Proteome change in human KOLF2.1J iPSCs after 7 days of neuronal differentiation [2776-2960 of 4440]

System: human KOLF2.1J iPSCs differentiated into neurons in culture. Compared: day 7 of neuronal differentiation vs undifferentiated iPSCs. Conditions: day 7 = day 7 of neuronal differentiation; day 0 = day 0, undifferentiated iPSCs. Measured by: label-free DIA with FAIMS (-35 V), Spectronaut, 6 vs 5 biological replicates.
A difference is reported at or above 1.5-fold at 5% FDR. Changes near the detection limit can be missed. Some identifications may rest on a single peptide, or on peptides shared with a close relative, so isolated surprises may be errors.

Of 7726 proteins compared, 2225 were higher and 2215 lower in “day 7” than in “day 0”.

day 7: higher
Gene name	Protein name	Factor	Replicates agreeing	q
MLYCD	Malonyl-CoA decarboxylase, mitochondrial	2.3×	6/6	3e-07
STARD3NL	STARD3 N-terminal-like protein	2.3×	6/6	2e-05
HKDC1	Hexokinase HKDC1	2.3×	6/6	0.0009
PPT2	Lysosomal thioesterase PPT2	2.3×	6/6	3e-06
SNCA	Alpha-synuclein	2.3×	6/6	0.0004
STIM1	Stromal interaction molecule 1	2.3×	6/6	0.0003
DIMT1	Dimethyladenosine transferase	2.3×	6/6	0.002
RSPRY1	RING finger and SPRY domain-containing protein 1	2.3×	6/6	1e-05
SFXN1	Sideroflexin-1	2.3×	6/6	1e-09
STK38	Serine/threonine-protein kinase 38	2.3×	6/6	1e-05
RAB39B	Ras-related protein Rab-39B	2.3×	6/6	0.02
GPATCH11	G patch domain-containing protein 11	2.3×	4/4	0.004
GAREM1	GRB2-associated and regulator of MAPK protein 1	2.3×	6/6	0.0003
SUGP2	SURP and G-patch domain-containing protein 2	2.3×	6/6	2e-08
TAB3	TGF-beta-activated kinase 1 and MAP3K7-binding protein 3	2.3×	6/6	3e-05
ZFP37	Zinc finger protein 37 homolog	2.3×	6/6	0.0003
TMEM11	Transmembrane protein 11, mitochondrial	2.3×	6/6	3e-07
PTPN5	Tyrosine-protein phosphatase non-receptor type 5	2.3×	6/6	0.005
LIPT2	Octanoyl-[acyl-carrier-protein]:protein N-octanoyltransferase LIPT2, mitochondrial	2.3×	6/6	8e-05
NDUFS6	NADH dehydrogenase [ubiquinone] iron-sulfur protein 6, mitochondrial	2.3×	6/6	2e-06
EFNB1	Ephrin-B1	2.3×	6/6	5e-07
H1-5	Histone H1.5	2.3×	6/6	7e-07
BRI3	Membrane protein BRI3	2.3×	6/6	3e-06
CLIP1	CAP-Gly domain-containing linker protein 1	2.3×	6/6	6e-07
ATP6V1D	V-type proton ATPase subunit D	2.3×	6/6	8e-09
FAM8A1	Protein FAM8A1	2.3×	6/6	1e-05
SEC61B	Protein transport protein Sec61 subunit beta	2.3×	6/6	0.0002
VAPA	Vesicle-associated membrane protein-associated protein A	2.3×	6/6	2e-08
GOLT1B	Vesicle transport protein GOT1B	2.3×	6/6	0.0004
ATP6V1E1	V-type proton ATPase subunit E 1	2.3×	6/6	3e-07
ARHGAP35	Rho GTPase-activating protein 35	2.3×	6/6	2e-08
FSD1	Fibronectin type III and SPRY domain-containing protein 1	2.3×	6/6	3e-07
DUSP3	Dual specificity protein phosphatase 3	2.3×	6/6	3e-06
CD276	CD276 antigen	2.3×	6/6	6e-08
RNH1	Ribonuclease inhibitor	2.3×	6/6	2e-07
EXOC8	Exocyst complex component 8	2.3×	6/6	6e-09
LZTS3	Leucine zipper putative tumor suppressor 3	2.3×	6/6	0.009
MTX3	Metaxin-3	2.3×	6/6	1e-06
TMEM30A	Cell cycle control protein 50A	2.3×	6/6	1e-05
ZNF189	Zinc finger protein 189	2.3×	5/6	0.04
GPCPD1	Glycerophosphocholine phosphodiesterase GPCPD1	2.3×	6/6	9e-05
ESYT2	Extended synaptotagmin-2	2.3×	6/6	2e-08
ACO2	Aconitate hydratase, mitochondrial	2.3×	6/6	4e-09
NCOA1	Nuclear receptor coactivator 1	2.3×	6/6	0.02
CLN5	Bis(monoacylglycero)phosphate synthase CLN5	2.3×	6/6	0.0006
RAB3C	Ras-related protein Rab-3C	2.3×	4/4	0.01
PPP1R21	Protein phosphatase 1 regulatory subunit 21	2.3×	6/6	6e-07
ARL3	ADP-ribosylation factor-like protein 3	2.3×	6/6	1e-05
MEGF10	Multiple epidermal growth factor-like domains protein 10	2.3×	6/6	1e-05
LRP1B	Low-density lipoprotein receptor-related protein 1B	2.3×	6/6	0.0009
CABLES2	CDK5 and ABL1 enzyme substrate 2	2.3×	6/6	1e-06
ATP6V1B2	V-type proton ATPase subunit B, brain isoform	2.3×	6/6	7e-09
EEF1A2	Elongation factor 1-alpha 2	2.3×	6/6	2e-05
TBC1D10B	TBC1 domain family member 10B	2.3×	6/6	4e-07
NDUFB5	NADH dehydrogenase [ubiquinone] 1 beta subcomplex subunit 5, mitochondrial	2.3×	6/6	0.03
SEC22A	Vesicle-trafficking protein SEC22a	2.3×	6/6	0.009
CKMT1A	Creatine kinase U-type, mitochondrial	2.3×	6/6	2e-06
MOB2	MOB kinase activator 2	2.3×	5/5	0.0006
CMAS	N-acylneuraminate cytidylyltransferase	2.3×	6/6	2e-08
ITPRID2	Protein ITPRID2	2.3×	4/4	0.001
GLCCI1	Glucocorticoid-induced transcript 1 protein	2.3×	6/6	5e-06
SEC61A2	Protein transport protein Sec61 subunit alpha isoform 2	2.3×	4/4	0.03
GALK1	Galactokinase	2.3×	6/6	6e-08
SARAF	Store-operated calcium entry-associated regulatory factor	2.3×	6/6	0.0009
ZFP64	Zinc finger protein 64	2.3×	6/6	2e-05
ENGASE	Cytosolic endo-beta-N-acetylglucosaminidase	2.3×	6/6	7e-07
PGRMC1	Membrane-associated progesterone receptor component 1	2.3×	6/6	0.004
TTC13	Tetratricopeptide repeat protein 13	2.3×	6/6	0.001
ATP1A3	Sodium/potassium-transporting ATPase subunit alpha-3	2.2×	6/6	0.0002
LIPE	Hormone-sensitive lipase	2.2×	6/6	2e-05
GNB4	Guanine nucleotide-binding protein subunit beta-4	2.2×	3/3	0.03
ZNF280D	Zinc finger protein 280D	2.2×	6/6	6e-06
UBE2J1	Ubiquitin-conjugating enzyme E2 J1	2.2×	6/6	1e-05
GRIP1	Glutamate receptor-interacting protein 1	2.2×	6/6	8e-05
NUMBL	Numb-like protein	2.2×	6/6	2e-05
SLC39A10	Zinc transporter ZIP10	2.2×	6/6	3e-08
ZFP62	Zinc finger protein 62 homolog	2.2×	6/6	0.0002
TBL2	Transducin beta-like protein 2	2.2×	6/6	2e-08
ALDH6A1	Methylmalonate-semialdehyde/malonate-semialdehyde dehydrogenase [acylating], mitochondrial	2.2×	6/6	3e-08
SUCLG1	Succinate--CoA ligase [ADP/GDP-forming] subunit alpha, mitochondrial	2.2×	6/6	2e-08
COMT	Catechol O-methyltransferase	2.2×	6/6	8e-05
ATP5MG	ATP synthase F(0) complex subunit g, mitochondrial	2.2×	6/6	0.0002
SLC5A3	Sodium/myo-inositol cotransporter	2.2×	6/6	0.0006
KAT6A	Histone acetyltransferase KAT6A	2.2×	6/6	0.02
ZDHHC17	Palmitoyltransferase ZDHHC17	2.2×	6/6	4e-05
MSL3	MSL complex subunit 3	2.2×	6/6	0.0002
TAOK1	Serine/threonine-protein kinase TAO1	2.2×	6/6	0.0009
WDTC1	WD and tetratricopeptide repeats protein 1	2.2×	6/6	2e-05
HSPA1L	Heat shock 70 kDa protein 1-like	2.2×	6/6	0.03
HMGCL	Hydroxymethylglutaryl-CoA lyase, mitochondrial	2.2×	6/6	2e-05
ZDHHC4	Palmitoyltransferase ZDHHC4	2.2×	6/6	0.0008
SRSF12	Serine/arginine-rich splicing factor 12	2.2×	6/6	0.008
TWF1	Twinfilin-1	2.2×	6/6	1e-08

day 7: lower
Gene name	Protein name	Factor	Replicates agreeing	q
EIF5	Eukaryotic translation initiation factor 5	2.2×	6/6	8e-05
RPS6	Small ribosomal subunit protein eS6	2.2×	6/6	2e-08
SLC2A3	Solute carrier family 2, facilitated glucose transporter member 3	2.2×	6/6	0.008
DCPS	m7GpppX diphosphatase	2.2×	6/6	0.0001
COMMD6	COMM domain-containing protein 6	2.2×	5/5	0.008
XIAP	E3 ubiquitin-protein ligase XIAP	2.1×	6/6	0.005
CPOX	Oxygen-dependent coproporphyrinogen-III oxidase, mitochondrial	2.1×	6/6	1e-05
ECI2	Enoyl-CoA delta isomerase 2	2.1×	6/6	2e-07
MYH1	Myosin-1	2.1×	6/6	0.0002
FPGS	Folylpolyglutamate synthase, mitochondrial	2.1×	6/6	0.006
SPTLC2	Serine palmitoyltransferase 2	2.1×	6/6	2e-07
NUDC	Nuclear migration protein nudC	2.1×	6/6	2e-06
RPL13	Large ribosomal subunit protein eL13	2.1×	6/6	3e-08
CDK12	Cyclin-dependent kinase 12	2.1×	6/6	3e-06
FADD	FAS-associated death domain protein	2.1×	2/2	0.002
TSEN15	tRNA splicing endonuclease subunit 15	2.1×	6/6	8e-06
RPS5	Small ribosomal subunit protein uS7	2.1×	6/6	6e-06
POLR1E	DNA-directed RNA polymerase I subunit RPA49	2.1×	6/6	5e-06
TDRD7	Tudor domain-containing protein 7	2.1×	6/6	7e-08
KEAP1	Kelch-like ECH-associated protein 1	2.1×	6/6	1e-05
ANKZF1	tRNA endonuclease ANKZF1	2.1×	6/6	3e-07
RNF10	E3 ubiquitin-protein ligase RNF10	2.1×	5/5	0.0008
ITGAV	Integrin alpha-V	2.1×	6/6	1e-08
EIF3E	Eukaryotic translation initiation factor 3 subunit E	2.1×	6/6	3e-09
DDX28	Probable ATP-dependent RNA helicase DDX28	2.1×	6/6	5e-07
PAXIP1	PAX-interacting protein 1	2.1×	6/6	6e-06
RRP7A	Ribosomal RNA-processing protein 7 homolog A	2.1×	6/6	1e-06
RPL35	Large ribosomal subunit protein uL29	2.1×	6/6	0.001
USP1	Ubiquitin carboxyl-terminal hydrolase 1	2.1×	2/2	0.04
SMS	Spermine synthase	2.1×	6/6	8e-06
APBB2	Amyloid beta precursor protein binding family B member 2	2.1×	6/6	2e-05
DCAF11	DDB1- and CUL4-associated factor 11	2.1×	6/6	5e-06
DHPS	Deoxyhypusine synthase	2.1×	6/6	3e-06
NRDC	Nardilysin	2.1×	6/6	2e-05
XPO5	Exportin-5	2.1×	6/6	4e-08
ALKBH4	Alpha-ketoglutarate-dependent dioxygenase alkB homolog 4	2.1×	6/6	5e-06
RPL36	Large ribosomal subunit protein eL36	2.1×	6/6	0.0002
ZNF277	Zinc finger protein 277	2.1×	5/5	0.0007
KLHL12	Kelch-like protein 12	2.1×	6/6	0.004
BMS1	Ribosome biogenesis protein BMS1 homolog	2.1×	6/6	4e-06
DCAF16	DDB1- and CUL4-associated factor 16	2.1×	6/6	0.0004
CNST	Consortin	2.1×	3/3	0.03
KLF7	Krueppel-like factor 7	2.1×	6/6	0.0006
ANP32E	Acidic leucine-rich nuclear phosphoprotein 32 family member E	2.1×	6/6	0.0009
PAPOLG	Poly(A) polymerase gamma	2.1×	6/6	4e-07
LOXL2	Lysyl oxidase homolog 2	2.1×	6/6	0.005
RFC3	Replication factor C subunit 3	2.1×	6/6	4e-07
RASGRP2	RAS guanyl-releasing protein 2	2.1×	4/4	0.0008
MAGED2	Melanoma-associated antigen D2	2.1×	6/6	6e-08
KARS1	Lysine--tRNA ligase	2.1×	6/6	3e-05
SCAMP1	Secretory carrier-associated membrane protein 1	2.1×	6/6	6e-06
TKT	Transketolase	2.1×	6/6	5e-08
UMPS	Uridine 5'-monophosphate synthase	2.1×	6/6	1e-07
KLHDC4	Kelch domain-containing protein 4	2.1×	6/6	0.003
DDX10	Probable ATP-dependent RNA helicase DDX10	2.1×	6/6	5e-07
CCDC12	Coiled-coil domain-containing protein 12	2.1×	6/6	0.009
JPT2	Jupiter microtubule associated homolog 2	2.1×	6/6	7e-05
PHAX	Phosphorylated adapter RNA export protein	2.1×	5/5	0.003
TBC1D13	TBC1 domain family member 13	2.1×	6/6	0.0002
ENO1	Alpha-enolase	2.1×	6/6	9e-08
EIF3I	Eukaryotic translation initiation factor 3 subunit I	2.1×	6/6	2e-08
THY1	Thy-1 membrane glycoprotein	2.1×	6/6	0.001
AGPAT5	1-acyl-sn-glycerol-3-phosphate acyltransferase epsilon	2.1×	6/6	0.006
GTPBP10	GTP-binding protein 10	2.1×	6/6	3e-05
MYL6	Myosin light polypeptide 6	2.1×	6/6	0.006
APRT	Adenine phosphoribosyltransferase	2.1×	6/6	0.0001
UTP25	U3 small nucleolar RNA-associated protein 25 homolog	2.1×	6/6	0.0004
RPL29	Large ribosomal subunit protein eL29	2.1×	6/6	3e-05
NSL1	Kinetochore-associated protein NSL1 homolog	2.1×	6/6	0.003
TRO	Trophinin	2.1×	6/6	3e-05
ORC3	Origin recognition complex subunit 3	2.1×	6/6	1e-07
YES1	Tyrosine-protein kinase Yes	2.1×	6/6	1e-05
PSMD8	26S proteasome non-ATPase regulatory subunit 8	2.1×	6/6	0.001
NELFE	Negative elongation factor E	2.1×	6/6	1e-05
SIRT1	NAD-dependent protein deacetylase sirtuin-1	2.1×	6/6	9e-06
HECTD1	E3 ubiquitin-protein ligase HECTD1	2.1×	6/6	2e-06
ARIH2	E3 ubiquitin-protein ligase ARIH2	2.1×	6/6	1e-05
FAM76A	Protein FAM76A	2.1×	3/3	0.001
ZNF691	Zinc finger protein 691	2.1×	6/6	2e-06
DDX3Y	ATP-dependent RNA helicase DDX3Y	2.1×	6/6	5e-08
RPS24	Small ribosomal subunit protein eS24	2.1×	6/6	0.002
CSTF3	Cleavage stimulation factor subunit 3	2.1×	6/6	6e-07
DNAJC3	DnaJ homolog subfamily C member 3	2.1×	6/6	0.001
PHF3	PHD finger protein 3	2.1×	6/6	7e-06
PABPC1	Polyadenylate-binding protein 1	2.1×	6/6	7e-09
EIF3F	Eukaryotic translation initiation factor 3 subunit F	2.1×	6/6	2e-05
WDR12	Ribosome biogenesis protein WDR12	2.1×	6/6	7e-09
GGA3	ADP-ribosylation factor-binding protein GGA3	2.1×	6/6	6e-06
CSDE1	Cold shock domain-containing protein E1	2.1×	6/6	1e-09
ATN1	Atrophin-1	2.1×	3/3	0.02
OVCA2	Esterase OVCA2	2.1×	6/6	1e-05
ACACA	Acetyl-CoA carboxylase 1	2.1×	6/6	4e-08